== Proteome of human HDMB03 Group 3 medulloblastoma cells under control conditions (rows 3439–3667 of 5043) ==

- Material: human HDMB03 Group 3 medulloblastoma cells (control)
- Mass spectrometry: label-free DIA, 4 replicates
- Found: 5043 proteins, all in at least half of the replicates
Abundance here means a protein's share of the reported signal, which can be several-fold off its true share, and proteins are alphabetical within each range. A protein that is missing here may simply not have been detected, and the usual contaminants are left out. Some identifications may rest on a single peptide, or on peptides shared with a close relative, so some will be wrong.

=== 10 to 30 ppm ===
symbol,name
ACOT13,Acyl-coenzyme A thioesterase 13
AFG2B,ATPase family gene 2 protein homolog B
AHCYL2,Adenosylhomocysteinase 3
AIDA,"Axin interactor, dorsalization-associated protein"
AIRIM,AFG2-interacting ribosome maturation factor
ALDH4A1,"Delta-1-pyrroline-5-carboxylate dehydrogenase, mitochondrial"
ALG3,"Dol-P-Man:Man(5)GlcNAc(2)-PP-Dol alpha-1,3-mannosyltransferase"
ANK2,Ankyrin-2
ANKS1A,Ankyrin repeat and SAM domain-containing protein 1A
ARIH2,E3 ubiquitin-protein ligase ARIH2
ARPIN,Arpin
ARRB2,Beta-arrestin-2
ASCC3,Activating signal cointegrator 1 complex subunit 3
ATF7IP,Activating transcription factor 7-interacting protein 1
ATG4B,Cysteine protease ATG4B
ATL3,Atlastin-3
ATP6AP1,V-type proton ATPase subunit S1
ATP6V0A2,V-type proton ATPase 116 kDa subunit a 2
B4GALT6,"Beta-1,4-galactosyltransferase 6"
BAK1,Bcl-2 homologous antagonist/killer
BICD2,Protein bicaudal D homolog 2
BIRC6,Dual E2 ubiquitin-conjugating enzyme/E3 ubiquitin-protein ligase BIRC6
BOLA1,BolA-like protein 1
C11orf68,UPF0696 protein C11orf68
CAAP1,Caspase activity and apoptosis inhibitor 1
CAMSAP1,Calmodulin-regulated spectrin-associated protein 1
CBX6,Chromobox protein homolog 6
CCDC137,Coiled-coil domain-containing protein 137
CD2BP2,CD2 antigen cytoplasmic tail-binding protein 2
CDC123,Translation initiation factor eIF2 assembly protein
CDC27,Cell division cycle protein 27 homolog
CDK7,Cyclin-dependent kinase 7
CDKN2AIPNL,CDKN2AIP N-terminal-like protein
CHD3,Chromodomain-helicase-DNA-binding protein 3
CHML,Rab proteins geranylgeranyltransferase component A 2
CHMP2A,Charged multivesicular body protein 2a
CHMP6,Charged multivesicular body protein 6
CIAO2A,Cytosolic iron-sulfur assembly component 2A
CLPB,Mitochondrial disaggregase
CMAS,N-acylneuraminate cytidylyltransferase
COG8,Conserved oligomeric Golgi complex subunit 8
COL4A2,Collagen alpha-2(IV) chain
COMMD3,COMM domain-containing protein 3
COQ5,"2-methoxy-6-polyprenyl-1,4-benzoquinol methylase, mitochondrial"
COX15,Heme A synthase COX15
COX16,"Cytochrome c oxidase assembly protein COX16 homolog, mitochondrial"
COX19,Cytochrome c oxidase assembly protein COX19
CPSF4,Cleavage and polyadenylation specificity factor subunit 4
CROCC,Rootletin
CUX1,Homeobox protein cut-like 1
CXXC1,CXXC-type zinc finger protein 1
DCP1A,mRNA-decapping enzyme 1A
DGUOK,"Deoxyguanosine kinase, mitochondrial"
DHX40,Probable ATP-dependent RNA helicase DHX40
DLX6,Homeobox protein DLX-6
DMAC1,Distal membrane-arm assembly complex protein 1
DOCK1,Dedicator of cytokinesis protein 1
DPP9,Dipeptidyl peptidase 9
DUSP12,Dual specificity protein phosphatase 12
EDC3,Enhancer of mRNA-decapping protein 3
EEA1,Early endosome antigen 1
EGFR,Epidermal growth factor receptor
EIF4EBP2,Eukaryotic translation initiation factor 4E-binding protein 2
EP300,Histone acetyltransferase p300
EPN3,Epsin-3
ETHE1,"Persulfide dioxygenase ETHE1, mitochondrial"
FANCD2,Fanconi anemia group D2 protein
FECH,"Ferrochelatase, mitochondrial"
FHL2,Four and a half LIM domains protein 2
GFM2,"Ribosome-releasing factor 2, mitochondrial"
GOLGA2,Golgin subfamily A member 2
GOLM1,Golgi membrane protein 1
GOLPH3,Golgi phosphoprotein 3
GPC2,Glypican-2
GRN,Progranulin
GSK3B,Glycogen synthase kinase-3 beta
GTF2H2/GTF2H2C,General transcription factor IIH subunit 2
GTPBP3,"5-taurinomethyluridine-[tRNA] synthase subunit GTPB3, mitochondrial"
HDAC3,Histone deacetylase 3
HEATR3,HEAT repeat-containing protein 3
HGH1,Protein HGH1 homolog
HIGD2A,"HIG1 domain family member 2A, mitochondrial"
HMCES,Abasic site processing protein HMCES
HMGN4,High mobility group nucleosome-binding domain-containing protein 4
INTS10,Integrator complex subunit 10
INTS2,Integrator complex subunit 2
JTB,Protein JTB
KAT8,Histone acetyltransferase KAT8
KEAP1,Kelch-like ECH-associated protein 1
KHDC4,KH homology domain-containing protein 4
KHDRBS3,"KH domain-containing, RNA-binding, signal transduction-associated protein 3"
KIF19,Kinesin-like protein KIF19
KIN,DNA/RNA-binding protein KIN17
KNTC1,Kinetochore-associated protein 1
LENG8,Leukocyte receptor cluster member 8
LLPH,Protein LLP homolog
LTN1,E3 ubiquitin-protein ligase listerin
LZTS1,Leucine zipper putative tumor suppressor 1
MACROD1,ADP-ribose glycohydrolase MACROD1
MAZ,Myc-associated zinc finger protein
MBD4,Methyl-CpG-binding domain protein 4
MCAT,"Malonyl-CoA-acyl carrier protein transacylase, mitochondrial"
MED1,Mediator of RNA polymerase II transcription subunit 1
MED17,Mediator of RNA polymerase II transcription subunit 17
MED25,Mediator of RNA polymerase II transcription subunit 25
METTL3,N(6)-adenosine-methyltransferase catalytic subunit METTL3
MFN1,Mitofusin-1
MIEN1,Migration and invasion enhancer 1
MIOS,GATOR2 complex protein MIOS
MMGT1,ER membrane protein complex subunit 5
MPHOSPH8,M-phase phosphoprotein 8
MPRIP,Myosin phosphatase Rho-interacting protein
MRFAP1,MORF4 family-associated protein 1
MRM2,"rRNA methyltransferase 2, mitochondrial"
MRPL48,Large ribosomal subunit protein mL48
MTERF3,"Transcription termination factor 3, mitochondrial"
MTFP1,Mitochondrial fission process protein 1
MVD,Diphosphomevalonate decarboxylase
NCBP2AS2,Protein NCBP2AS2
NCDN,Neurochondrin
NDE1,Nuclear distribution protein nudE homolog 1
NFXL1,NF-X1-type zinc finger protein NFXL1
NHEJ1,Non-homologous end-joining factor 1
NIT1,Deaminated glutathione amidase
NME2P1,Putative nucleoside diphosphate kinase
NQO1,NAD(P)H dehydrogenase [quinone] 1
NRBP1,Nuclear receptor-binding protein
NT5DC1,5'-nucleotidase domain-containing protein 1
NUDT15,Nucleotide triphosphate diphosphatase NUDT15
OSBPL8,Oxysterol-binding protein-related protein 8
OXSM,"3-oxoacyl-[acyl-carrier-protein] synthase, mitochondrial"
P3H3,Prolyl 3-hydroxylase 3
PAAF1,Proteasomal ATPase-associated factor 1
PATZ1,"POZ-, AT hook-, and zinc finger-containing protein 1"
PAXIP1,PAX-interacting protein 1
PCCB,"Propionyl-CoA carboxylase beta chain, mitochondrial"
PDE6A,"Rod cGMP-specific 3',5'-cyclic phosphodiesterase subunit alpha"
PEX1,Peroxisomal ATPase PEX1
PEX5,Peroxisomal targeting signal 1 receptor
PHYHD1,Phytanoyl-CoA dioxygenase domain-containing protein 1
PICALM,Phosphatidylinositol-binding clathrin assembly protein
PIK3C3,Phosphatidylinositol 3-kinase catalytic subunit type 3
PITPNA,Phosphatidylinositol transfer protein alpha isoform
PLS3,Plastin-3
PNISR,Arginine/serine-rich protein PNISR
POGLUT2,Protein O-glucosyltransferase 2
POP7,Ribonuclease P protein subunit p20
PPIL2,RING-type E3 ubiquitin-protein ligase PPIL2
PPP1R7,Protein phosphatase 1 regulatory subunit 7
PPP4R3B,Serine/threonine-protein phosphatase 4 regulatory subunit 3B
PPWD1,Peptidylprolyl isomerase domain and WD repeat-containing protein 1
PRMT3,Protein arginine N-methyltransferase 3
PTPMT1,Phosphatidylglycerophosphatase and protein-tyrosine phosphatase 1
PUM2,Pumilio homolog 2
PXMP2,Peroxisomal membrane protein 2
RAB2B,Ras-related protein Rab-2B
RAB8A,Ras-related protein Rab-8A
RAI14,Ankycorbin
RANBP9,Ran-binding protein 9
RBM42,RNA-binding protein 42
RHOBTB3,Rho-related BTB domain-containing protein 3
RSL24D1,Probable ribosome biogenesis protein RLP24
RXRB,Retinoic acid receptor RXR-beta
SAC3D1,SAC3 domain-containing protein 1
SCAF1,"Splicing factor, arginine/serine-rich 19"
SCD,Stearoyl-CoA desaturase
SCFD1,Sec1 family domain-containing protein 1
SDE2,Splicing regulator SDE2
SDHAF3,"Succinate dehydrogenase assembly factor 3, mitochondrial"
SELENOO,"Protein adenylyltransferase SelO, mitochondrial"
SHMT1,"Serine hydroxymethyltransferase, cytosolic"
SIRT1,NAD-dependent protein deacetylase sirtuin-1
SIRT5,"NAD-dependent protein deacylase sirtuin-5, mitochondrial"
SLBP,Histone RNA hairpin-binding protein
SLC19A1,Reduced folate transporter
SLC39A11,Zinc transporter ZIP11
SNAP29,Synaptosomal-associated protein 29
SOWAHC,Ankyrin repeat domain-containing protein SOWAHC
SPC24,Kinetochore protein Spc24
STK24,Serine/threonine-protein kinase 24
STRIP1,Striatin-interacting protein 1
STX6,Syntaxin-6
SUDS3,Sin3 histone deacetylase corepressor complex component SDS3
SUN2,SUN domain-containing protein 2
SYK,Tyrosine-protein kinase SYK
TAF1C,TATA box-binding protein-associated factor RNA polymerase I subunit C
TBC1D13,TBC1 domain family member 13
TELO2,Telomere length regulation protein TEL2 homolog
TERF2IP,Telomeric repeat-binding factor 2-interacting protein 1
TFAP4,Transcription factor AP-4
TIMM17A,Mitochondrial import inner membrane translocase subunit Tim17-A
TIMM17B,Mitochondrial import inner membrane translocase subunit Tim17-B
TIMM21,Mitochondrial import inner membrane translocase subunit Tim21
TIMM22,Mitochondrial import inner membrane translocase subunit Tim22
TMEM106B,Transmembrane protein 106B
TMEM126B,"Complex I assembly factor TMEM126B, mitochondrial"
TMX4,Thioredoxin-related transmembrane protein 4
TOMM6,Mitochondrial import receptor subunit TOM6 homolog
TOR1AIP2,Torsin-1A-interacting protein 2
TRIM24,Transcription intermediary factor 1-alpha
TST,Thiosulfate sulfurtransferase
UBA5,Ubiquitin-like modifier-activating enzyme 5
UBE2R2,Ubiquitin-conjugating enzyme E2 R2
UGT3A1,UDP-glucuronosyltransferase 3A1
UIMC1,BRCA1-A complex subunit RAP80
URM1,Ubiquitin-related modifier 1
USP48,Ubiquitin carboxyl-terminal hydrolase 48
VAC14,Protein VAC14 homolog
VASP,Vasodilator-stimulated phosphoprotein
VTI1A,Vesicle transport through interaction with t-SNAREs homolog 1A
VWA8,von Willebrand factor A domain-containing protein 8
WAPL,Wings apart-like protein homolog
WBP2,WW domain-binding protein 2
WDR26,WD repeat-containing protein 26
WDR76,WD repeat-containing protein 76
WIPI2,WD repeat domain phosphoinositide-interacting protein 2
WNK1,Serine/threonine-protein kinase WNK1
YIPF5,Protein YIPF5
YRDC,Threonylcarbamoyl-AMP synthase
ZC3H7A,Zinc finger CCCH domain-containing protein 7A
ZMYM2,Zinc finger MYM-type protein 2
ZMYND8,MYND-type zinc finger-containing chromatin reader ZMYND8
ZNF384,Zinc finger protein 384
ZNF622,Cytoplasmic 60S subunit biogenesis factor ZNF622
ZNF687,Zinc finger protein 687
ZNF691,Zinc finger protein 691
ZNF787,Zinc finger protein 787
ZNF90,Zinc finger protein 90
ZW10,Centromere/kinetochore protein zw10 homolog